**Phosphate-specific transport system accessory protein PhoU (phoU) in Escherichia coli**

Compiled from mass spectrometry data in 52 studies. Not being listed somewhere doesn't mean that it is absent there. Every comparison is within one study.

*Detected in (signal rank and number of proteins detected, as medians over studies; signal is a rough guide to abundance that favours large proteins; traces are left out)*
cultured cells (Escherichia coli with Escherichia virus T7) [rank 660 of 2700 (1 study)]
cultured cells (Escherichia coli with Escherichia phage hildybeyeler) [rank 900 of 2400 (1 study)]
cultured cells [rank 970 of 2000 (41 studies, middle half 820 to 1100)]
cultured cells (Escherichia coli with Piromyces finnis) [rank 1100 of 1600 (1 study)]
biofilm [rank 1400 of 2100 (2 studies, 1100 to 1600)]

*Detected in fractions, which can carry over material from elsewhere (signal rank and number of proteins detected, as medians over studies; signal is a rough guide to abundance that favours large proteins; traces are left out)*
cultured cells, membrane vesicles [rank 320 of 1500 (1 study)]
cultured cells, membrane vesicles, gradient fraction 10 [rank 290 of 1100 (1 study)]
cultured cells, membrane vesicles, gradient fraction 8 [rank 400 of 2000 (1 study)]
cultured cells, soluble fraction [rank 500 of 2100 (1 study)]
cultured cells, membrane vesicles, gradient fraction 11 [rank 510 of 1900 (1 study)]
cultured cells, membrane vesicles, gradient fraction 7 [rank 530 of 2000 (1 study)]

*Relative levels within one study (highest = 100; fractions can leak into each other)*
fractions of cultured cells: membrane vesicles, gradient fraction 8 100, membrane vesicles 98, membrane vesicles, gradient fraction 10 80, membrane vesicles, gradient fraction 7 73, down to membrane vesicles, gradient fraction 3 45

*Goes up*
L31 deletion vs wild type — Escherichia coli K-12 MG1655 cells — 2× (n=3)
EPEC-0 infection (2 h) vs uninfected — human SNU-C5 colorectal cancer cells — 5.1× (n=2)
EPEC-1 infection (2 h) vs uninfected — human SNU-C5 colorectal cancer cells — 24× (n=2)
EPEC-2 infection (2 h) vs uninfected — human SNU-C5 colorectal cancer cells — 19× (n=2)
EPEC-1 TirAA infection (2 h) vs uninfected — human SNU-C5 colorectal cancer cells — 36× (n=2)

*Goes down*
nitroxoline-resistant mutant M7 vs wild type — Escherichia coli ATCC 25922 grown to early stationary phase in Mueller-Hinton broth — 1.5× (n=4)
lon E240K suppressor vs rnpA49 parent, both at 30 C — Escherichia coli K-12 MG1655 cultures — 1.4× (n=2)
lon E240K suppressor vs rnpA49 parent, both at 40 C — Escherichia coli K-12 MG1655 cultures — 1.8× (n=2)
5x rnpA49 amplification vs rnpA49 parent, both at 40 C — Escherichia coli K-12 MG1655 cultures — 1.4× (n=2)

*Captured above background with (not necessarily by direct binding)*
RpoB-SPA pull-down vs untagged K12 mock pull-down — anti-FLAG pull-downs from Escherichia coli K12 lysate with TEV elution — 2.8× (n=3, technical repeats)
phosphohistidine analog probe pull-down vs methyl control probe pull-down — photoaffinity probe streptavidin pull-downs from Escherichia coli K-12 lysate — quantified only in pHis analog probe (n=3)
Resc4 pull-down vs column without bait — soluble lysate of Escherichia coli on Ni-NTA columns — quantified only in Resc4 bait (n=2)

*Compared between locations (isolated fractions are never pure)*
Tris/Triton X-100-soluble fraction vs Tris-soluble fraction — Escherichia coli K-12 MG1655 cells grown in LB to early stationary phase — quantified only in Triton-soluble (n=3)